**Phosphatidic acid-binding proteins pulled down from human HEK293A cell lysates with lipid-coated versus plain agarose beads**

Phosphatidic acid is a signalling lipid made in part by the phospholipase D enzymes PLD1, PLD2 and PLD6, and it acts partly by binding and recruiting proteins. To find such proteins, lysates of human HEK293A cells were incubated with agarose beads carrying phosphatidic acid or with plain control beads. Bound proteins were then identified by mass spectrometry and compared by spectral counts. The immobilised lipid has one 16-carbon chain, and the other, shorter chain is used to link it to the bead, so it may not capture every protein that binds phosphatidic acid in membranes.

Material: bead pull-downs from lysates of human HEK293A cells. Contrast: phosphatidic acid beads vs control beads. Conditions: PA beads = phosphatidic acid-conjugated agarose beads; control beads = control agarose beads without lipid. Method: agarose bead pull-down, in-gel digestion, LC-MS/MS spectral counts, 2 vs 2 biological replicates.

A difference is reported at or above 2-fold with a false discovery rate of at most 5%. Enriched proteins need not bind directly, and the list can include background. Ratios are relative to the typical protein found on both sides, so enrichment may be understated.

Of 240 proteins compared, 2 were enriched.

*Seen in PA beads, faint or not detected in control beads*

| gene | accession | protein | replicates detected |
| --- | --- | --- | --- |
| HSD17B4 | P51659 | Peroxisomal multifunctional enzyme type 2 | 2/2 |
| MOSPD2 | Q8NHP6 | Motile sperm domain-containing protein 2 | 2/2 |

Peroxisomal multifunctional enzyme type 2 (HSD17B4), a peroxisomal fatty acid beta-oxidation enzyme, was detected only with the phosphatidic acid beads, and the authors confirmed its binding in separate pull-down assays. MOSPD2 is an endoplasmic reticulum membrane protein with a lipid-binding CRAL-TRIO domain that tethers the ER to other organelles. Several previously reported phosphatidic acid binders, such as mTOR and Raf-1, were not found with these beads, which may reflect the way the lipid is attached.